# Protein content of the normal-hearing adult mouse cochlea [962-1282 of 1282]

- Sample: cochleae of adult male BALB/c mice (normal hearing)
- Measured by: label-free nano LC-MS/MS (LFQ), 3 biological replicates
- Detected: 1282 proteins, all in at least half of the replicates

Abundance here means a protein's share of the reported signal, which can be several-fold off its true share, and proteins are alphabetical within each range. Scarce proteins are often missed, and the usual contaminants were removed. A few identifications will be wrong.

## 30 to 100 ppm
- Medium-chain acyl-CoA ligase ACSF2, mitochondrial (Acsf2)
- Actin-like protein 6A (Actl6a)
- Proteasomal ubiquitin receptor ADRM1 (Adrm1)
- Activator of 90 kDa heat shock protein ATPase homolog 1 (Ahsa1)
- AH receptor-interacting protein (Aip)
- THO complex subunit 4 (Alyref)
- Annexin A7 (Anxa7)
- AP-2 complex subunit alpha-1 (Ap2a1)
- Apoptosis inhibitor 5 (Api5)
- Acid ceramidase (Asah1)
- V-type proton ATPase subunit H (Atp6v1h)
- Barrier-to-autointegration factor (Banf1)
- Myc box-dependent-interacting protein 1 (Bin1)
- Serine hydrolase BPHL (Bphl)
- Transcription factor BTF3 homolog 4 (Btf3l4)
- Complement component 1 Q subcomponent-binding protein, mitochondrial (C1qbp)
- Calnexin (Canx)
- Calcium-regulated heat stable protein 1 (Carhsp1)
- Complement factor B (Cfb)
- Coiled-coil-helix-coiled-coil-helix domain-containing protein 2 (Chchd2)
- MICOS complex subunit Mic19 (Chchd3)
- Collagen alpha-1(XV) chain (Col15a1)
- Coatomer subunit zeta-1 (Copz1)
- Cleavage and polyadenylation specificity factor subunit 6 (Cpsf6)
- Protein CREG1 (Creg1)
- Cytokine receptor-like factor 3 (Crlf3)
- Ketimine reductase mu-crystallin (Crym)
- Cold shock domain-containing protein E1 (Csde1)
- Catenin alpha-1 (Ctnna1)
- Cytochrome b5 (Cyb5a)
- Cytochrome c, somatic (Cycs)
- Dystroglycan 1 (Dag1)
- Lipoamide acyltransferase component of branched-chain alpha-keto acid dehydrogenase complex, mitochondrial (Dbt)
- Probable ATP-dependent RNA helicase DDX6 (Ddx6)
- DnaJ homolog subfamily A member 2 (Dnaja2)
- Dynein light chain Tctex-type 1 (Dynlt1)
- 116 kDa U5 small nuclear ribonucleoprotein component (Eftud2)
- Eukaryotic translation initiation factor 2 subunit 3, X-linked (Eif2s3x/Eif2s3y)
- Eukaryotic translation initiation factor 3 subunit G (Eif3g)
- Eukaryotic translation initiation factor 3 subunit H (Eif3h)
- Eukaryotic translation initiation factor 3 subunit L (Eif3l)
- Eukaryotic translation initiation factor 4E (Eif4e)
- Elongin-B (Elob)
- Epiplakin (Eppk1)
- Epidermal growth factor receptor substrate 15-like 1 (Eps15l1)
- Oxaloacetate tautomerase Fahd2a, mitochondrial (Fahd2a)
- rRNA 2'-O-methyltransferase fibrillarin (Fbl)
- Farnesyl pyrophosphate synthase (Fdps)
- Peptidyl-prolyl cis-trans isomerase FKBP3 (Fkbp3)
- Protein farnesyltransferase/geranylgeranyltransferase type-1 subunit alpha (Fnta)
- Ferritin heavy chain (Fth1)
- Ras GTPase-activating protein-binding protein 1 (G3bp1)
- Lysosomal alpha-glucosidase (Gaa)
- Glycine--tRNA ligase (Gars1)
- Guanine deaminase (Gda)
- Glia maturation factor gamma (Gmfg)
- Glyoxylate reductase/hydroxypyruvate reductase (Grhpr)
- Glutathione synthetase (Gss)
- Glutathione S-transferase Mu 5 (Gstm5)
- Glutathione S-transferase theta-3 (Gstt3)
- Histidine--tRNA ligase, cytoplasmic (Hars1)
- Adenosine 5'-monophosphoramidase HINT2 (Hint2)
- Heterogeneous nuclear ribonucleoprotein U-like protein 1 (Hnrnpul1)
- Peroxisomal multifunctional enzyme type 2 (Hsd17b4)
- Heat shock 70 kDa protein 12A (Hspa12a)
- MICOS complex subunit Mic60 (Immt)
- Isochorismatase domain-containing protein 1 (Isoc1)
- Integrin beta-1 (Itgb1)
- KH domain-containing, RNA-binding, signal transduction-associated protein 1 (Khdrbs1)
- Kinectin (Ktn1)
- Lipoma-preferred partner homolog (Lpp)
- U6 snRNA-associated Sm-like protein LSm8 (Lsm8)
- Latexin (Lxn)
- Lysosomal alpha-mannosidase (Man2b1)
- DNA replication licensing factor MCM7 (Mcm7)
- Myelin expression factor 2 (Myef2)
- Myosin-7 (Myh7)
- Myosin regulatory light polypeptide 9 (Myl9)
- Nascent polypeptide-associated complex subunit alpha, muscle-specific form (Naca)
- Alpha-N-acetylgalactosaminidase (Naga)
- Asparagine--tRNA ligase, cytoplasmic (Nars1)
- NADH dehydrogenase [ubiquinone] iron-sulfur protein 2, mitochondrial (Ndufs2)
- E3 ubiquitin-protein ligase NEDD4 (Nedd4)
- Nucleobindin-2 (Nucb2)
- Nuclear migration protein nudC (Nudc)
- Cleavage and polyadenylation specificity factor subunit 5 (Nudt21)
- Otoraplin (Otor)
- Prolyl 4-hydroxylase subunit alpha-1 (P4ha1)
- Alpha-parvin (Parva)
- Programmed cell death protein 10 (Pdcd10)
- Programmed cell death protein 5 (Pdcd5)
- Astrocytic phosphoprotein PEA-15 (Pea15)
- Prefoldin subunit 6 (Pfdn6)
- Phosphatidylinositol-binding clathrin assembly protein (Picalm)
- Procollagen-lysine,2-oxoglutarate 5-dioxygenase 2 (Plod2)
- Periostin (Postn)
- Inorganic pyrophosphatase 2, mitochondrial (Ppa2)
- Protein phosphatase 1 regulatory subunit 1A (Ppp1r1a)
- Protein PRRC1 (Prrc1)
- Proteasome activator complex subunit 2 (Psme2)
- Proteasome activator complex subunit 3 (Psme3)
- Prothymosin alpha (Ptma)
- Pyrroline-5-carboxylate reductase 2 (Pycr2/Pycr1)
- Dihydropteridine reductase (Qdpr)
- Ras-related protein Rab-39A (Rab39a)
- E3 SUMO-protein ligase RanBP2 (Ranbp2)
- RNA-binding protein 39 (Rbm39)
- Ribonuclease 4 (Rnase4)
- Ribose-5-phosphate isomerase (Rpia)
- Large ribosomal subunit protein uL1 (Rpl10a)
- Large ribosomal subunit protein eL18 (Rpl18)
- Regulation of nuclear pre-mRNA domain-containing protein 1B (Rprd1b)
- Small ribosomal subunit protein uS15 (Rps13)
- Small ribosomal subunit protein uS11 (Rps14)
- Small ribosomal subunit protein uS4 (Rps9)
- SUMO-activating enzyme subunit 1 (Sae1)
- Protein SET (Set)
- Splicing factor 3B subunit 5 (Sf3b5)
- Serine hydroxymethyltransferase, mitochondrial (Shmt2)
- NAD-dependent protein deacetylase sirtuin-2 (Sirt2)
- Small nuclear ribonucleoprotein-associated protein B (Snrpb/Snrpn)
- Small nuclear ribonucleoprotein Sm D2 (Snrpd2)
- Small nuclear ribonucleoprotein F (Snrpf)
- Sorting nexin-6 (Snx6)
- Serine/arginine repetitive matrix protein 2 (Srrm2)
- Syntaxin-12 (Stx12)
- Succinate--CoA ligase [GDP-forming] subunit beta, mitochondrial (Suclg2)
- Tax1-binding protein 3 (Tax1bp3)
- Transcription elongation factor A protein 1 (Tcea1)
- Thimet oligopeptidase (Thop1)
- Tenomodulin (Tnmd)
- Target of Myb1 membrane trafficking protein (Tom1)
- TOM1-like protein 2 (Tom1l2)
- Tubulin--tyrosine ligase-like protein 12 (Ttll12)
- Ubiquitin-associated protein 2-like (Ubap2l)
- Ubiquitin carboxyl-terminal hydrolase isozyme L3 (Uchl3/Uchl4)
- Ubiquitin-fold modifier 1 (Ufm1)
- UDP-glucose 6-dehydrogenase (Ugdh)
- UDP-glucose:glycoprotein glucosyltransferase 1 (Uggt1)
- Cytochrome b-c1 complex subunit 7 (Uqcrb)
- Cytochrome b-c1 complex subunit Rieske, mitochondrial (Uqcrfs1)
- Vesicle-associated membrane protein 3 (Vamp3)
- Vesicle-associated membrane protein-associated protein A (Vapa)
- Tyrosine--tRNA ligase, cytoplasmic (Yars1)

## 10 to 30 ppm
- AP2-associated protein kinase 1 (Aak1)
- 4-aminobutyrate aminotransferase, mitochondrial (Abat)
- Costars family protein ABRACL (Abracl)
- Short-chain specific acyl-CoA dehydrogenase, mitochondrial (Acads)
- Golgi resident protein GCP60 (Acbd3)
- Apoptotic chromatin condensation inducer in the nucleus (Acin1)
- Aminoacylase-1 (Acy1)
- ADP-ribosylhydrolase ARH1 (Adprh)
- Agrin (Agrn)
- Apoptosis-inducing factor 1, mitochondrial (Aifm1)
- Retinal dehydrogenase 2 (Aldh1a2)
- Delta-1-pyrroline-5-carboxylate dehydrogenase, mitochondrial (Aldh4a1)
- Succinate-semialdehyde dehydrogenase, mitochondrial (Aldh5a1)
- N-acetylglucosamine-6-phosphate deacetylase (Amdhd2)
- Acidic leucine-rich nuclear phosphoprotein 32 family member B (Anp32b)
- Acidic leucine-rich nuclear phosphoprotein 32 family member E (Anp32e)
- Annexin A11 (Anxa11)
- DNA repair nuclease/redox regulator APEX1 (Apex1)
- Adenine phosphoribosyltransferase (Aprt)
- ADP-ribosylation factor 5 (Arf5)
- ADP-ribosylation factor GTPase-activating protein 2 (Arfgap2)
- Rho GTPase-activating protein 1 (Arhgap1)
- Beta-arrestin-1 (Arrb1)
- Arylsulfatase B (Arsb)
- Asporin (Aspn)
- ATP synthase F(0) complex subunit e, mitochondrial (Atp5me)
- BAG family molecular chaperone regulator 3 (Bag3)
- Large proline-rich protein BAG6 (Bag6)
- Bridging integrator 2 (Bin2)
- Transcription factor BTF3 (Btf3)
- Chromobox protein homolog 1 (Cbx1)
- Cell division cycle 5-like protein (Cdc5l)
- Complement factor D (Cfd)
- Charged multivesicular body protein 5 (Chmp5)
- Cysteine and histidine-rich domain-containing protein 1 (Chordc1)
- Chloride intracellular channel protein 6 (Clic6)
- Clathrin interactor 1 (Clint1)
- COMM domain-containing protein 3 (Commd3)
- COMM domain-containing protein 9 (Commd9)
- Cytochrome c oxidase subunit 6C (Cox6c)
- Adapter molecule crk (Crk)
- Cleavage stimulation factor subunit 2 (Cstf2)
- Cytochrome c1, heme protein, mitochondrial (Cyc1)
- Protein DDI1 homolog 2 (Ddi2)
- Dihydrofolate reductase (Dhfr)
- DnaJ homolog subfamily B member 11 (Dnajb11)
- DnaJ homolog subfamily C member 3 (Dnajc3)
- Dynamin-1 (Dnm1)
- Dipeptidyl peptidase 2 (Dpp7)
- Dihydropyrimidinase-related protein 5 (Dpysl5)
- Cytoplasmic dynein 1 light intermediate chain 1 (Dync1li1)
- Cytoplasmic dynein 1 light intermediate chain 2 (Dync1li2)
- Enhancer of mRNA-decapping protein 4 (Edc4)
- Early endosome antigen 1 (Eea1)
- Elongation factor 1-alpha 2 (Eef1a2)
- EF-hand domain-containing protein D2 (Efhd2)
- EH domain-containing protein 1 (Ehd1)
- Eukaryotic translation initiation factor 3 subunit A (Eif3a)
- Eukaryotic translation initiation factor 3 subunit E (Eif3e)
- ER membrane protein complex subunit 8 (Emc8)
- Enolase-phosphatase E1 (Enoph1)
- Transcription and mRNA export factor ENY2 (Eny2)
- Mammalian ependymin-related protein 1 (Epdr1)
- Epsin-1 (Epn1)
- Coagulation factor XIII A chain (F13a1)
- Protein FAM107B (Fam107b)
- Protein Noxp20 (Fam114a1)
- Fibulin-1 (Fbln1)
- Fermitin family homolog 2 (Fermt2)
- Fermitin family homolog 3 (Fermt3)
- Fetuin-B (Fetub)
- Four and a half LIM domains protein 1 (Fhl1)
- Mitochondrial fission 1 protein (Fis1)
- Peptidyl-prolyl cis-trans isomerase FKBP7 (Fkbp7)
- 1,4-alpha-glucan-branching enzyme (Gbe1)
- Beta-galactosidase (Glb1)
- Ganglioside GM2 activator (Gm2a)
- Mannose-1-phosphate guanylyltransferase regulatory subunit alpha (Gmppa)
- N-acetylglucosamine-6-sulfatase (Gns)
- Glutathione peroxidase 2 (Gpx2)
- Phospholipid hydroperoxide glutathione peroxidase GPX4 (Gpx4)
- Glutathione peroxidase 7 (Gpx7)
- Heme-binding protein 1 (Hebp1)
- Hepatocyte growth factor-regulated tyrosine kinase substrate (Hgs)
- Hydroxymethylglutaryl-CoA synthase, cytoplasmic (Hmgcs1)
- Hydroxymethylglutaryl-CoA synthase, mitochondrial (Hmgcs2)
- Serine protease HTRA1 (Htra1)
- E3 ubiquitin-protein ligase HUWE1 (Huwe1)
- Isoamyl acetate-hydrolyzing esterase 1 homolog (Iah1)
- Isopentenyl-diphosphate Delta-isomerase 1 (Idi1)
- Interleukin enhancer-binding factor 3 (Ilf3)
- Inositol polyphosphate 1-phosphatase (Inpp1)
- Jupiter microtubule associated homolog 2 (Jpt2)
- Importin subunit alpha-3 (Kpna4)
- Lysosome-associated membrane glycoprotein 2 (Lamp2)
- Galectin-9 (Lgals9)
- Legumain (Lgmn)
- Leucine-rich repeat-containing protein 47 (Lrrc47)
- Leucine-rich repeat-containing protein 59 (Lrrc59)
- Protein LZIC (Lzic)
- Microtubule-associated protein 6 (Map6)
- DNA replication licensing factor MCM3 (Mcm3)
- DNA replication licensing factor MCM6 (Mcm6)
- NAD-dependent malic enzyme, mitochondrial (Me2)
- LRP chaperone MESD (Mesd)
- Methionine aminopeptidase 2 (Metap2)
- 72 kDa type IV collagenase (Mmp2)
- Neutrophil collagenase (Mmp8)
- Large ribosomal subunit protein bL12m (Mrpl12)
- Unconventional myosin-Ic (Myo1c)
- Deaminated glutathione amidase (Nit1)
- Nucleophosmin (Npm1)
- NAD(P)H dehydrogenase [quinone] 1 (Nqo1)
- Nucleoporin NUP35 (Nup35)
- Olfactomedin-like protein 3 (Olfml3)
- Protein-arginine deiminase type-2 (Padi2)
- Protein PBDC1 (Pbdc1)
- PEST proteolytic signal-containing nuclear protein (Pcnp)
- Prefoldin subunit 5 (Pfdn5)
- Phosphoglucomutase-like protein 5 (Pgm5)
- Phosphoethanolamine/phosphocholine phosphatase (Phospho1)
- Peptidyl-prolyl cis-trans isomerase NIMA-interacting 1 (Pin1)
- Phospholipase B-like 1 (Plbd1)
- Bifunctional polynucleotide phosphatase/kinase (Pnkp)
- Peptidyl-prolyl cis-trans isomerase C (Ppic)
- Protein phosphatase 1 regulatory subunit 7 (Ppp1r7)
- Serine/threonine-protein phosphatase 5 (Ppp5c)
- Serine/threonine-protein phosphatase 6 catalytic subunit (Ppp6c)
- Prostaglandin reductase 2 (Ptgr2)
- Tyrosine-protein phosphatase non-receptor type 6 (Ptpn6)
- Glutamine--tRNA ligase (Qars1)
- Ras-related protein Rab-21 (Rab21)
- Ras-related protein Rab-5C (Rab5c)
- Ran-binding protein 3 (Ranbp3)
- E3 ubiquitin-protein ligase RBX1 (Rbx1)
- Large ribosomal subunit protein eL28 (Rpl28)
- Large ribosomal subunit protein eL38 (Rpl38)
- Dolichyl-diphosphooligosaccharide--protein glycosyltransferase subunit 1 (Rpn1)
- Small ribosomal subunit protein uS12 (Rps23)
- Small ribosomal subunit protein uS14 (Rps29)
- Small COPII coat GTPase SAR1A (Sar1a)
- Syntenin-1 (Sdcbp)
- Endophilin-B1 (Sh3glb1)
- Superkiller complex protein 8 (Skic8)
- Band 3 anion transport protein (Slc4a1)
- Solute carrier family 4 member 11 (Slc4a11)
- SWI/SNF complex subunit SMARCC2 (Smarcc2)
- WD40 repeat-containing protein SMU1 (Smu1)
- SNARE-associated protein Snapin (Snapin)
- U5 small nuclear ribonucleoprotein 40 kDa protein (Snrnp40)
- U1 small nuclear ribonucleoprotein C (Snrpc)
- Small nuclear ribonucleoprotein E (Snrpe)
- Beta-2-syntrophin (Sntb2)
- SNW domain-containing protein 1 (Snw1)
- Serine/arginine-rich splicing factor 1 (Srsf1)
- Serine/arginine-rich splicing factor 3 (Srsf3)
- STE20/SPS1-related proline-alanine-rich protein kinase (Stk39)
- Protein SGT1 homolog (Sugt1)
- Mitochondrial import inner membrane translocase subunit Tim8 B (Timm8b)
- Tight junction protein 2 (Tjp2)
- Transmembrane protein 263 (Tmem263)
- Transportin-1 (Tnpo1/Tnpo2)
- Twinfilin-2 (Twf2)
- Splicing factor U2AF 65 kDa subunit (U2af2)
- Ubiquitin-fold modifier-conjugating enzyme 1 (Ufc1)
- Regulator of nonsense transcripts 1 (Upf1)
- Uroporphyrinogen decarboxylase (Urod)
- Vacuolar protein sorting-associated protein 4B (Vps4b)

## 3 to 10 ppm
- ATPase inhibitor, mitochondrial (Atp5if1)
- Cold-inducible RNA-binding protein (Cirbp)
- Methylosome subunit pICln (Clns1a)
- Collagen alpha-1(VI) chain (Col6a1)
- EMILIN-1 (Emilin1)
- Hyaluronan and proteoglycan link protein 1 (Hapln1)
- Inhibitor of carbonic anhydrase (Inhca)
- Microtubule-associated protein 2 (Map2)
- Matrilin-4 (Matn4)